**Leishmania donovani LDBPK_340910, 60S ribosomal protein L13a, putative**

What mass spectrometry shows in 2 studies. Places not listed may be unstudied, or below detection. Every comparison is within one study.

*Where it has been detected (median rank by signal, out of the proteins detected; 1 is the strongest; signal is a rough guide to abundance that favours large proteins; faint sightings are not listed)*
• cultured cells | #1300 of 5800 (2 studies, 990 to 1500)
• axenic amastigotes | #1400 of 2500 (1 study)

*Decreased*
• Leishmania donovani ornithine decarboxylase deletion (del-odc) promastigotes | 24 h putrescine starvation vs putrescine-supplemented 0 h | 1.5x (n=3)
• Leishmania donovani ornithine decarboxylase deletion (del-odc) promastigotes | 48 h putrescine starvation vs putrescine-supplemented 0 h | 2.1x (n=3)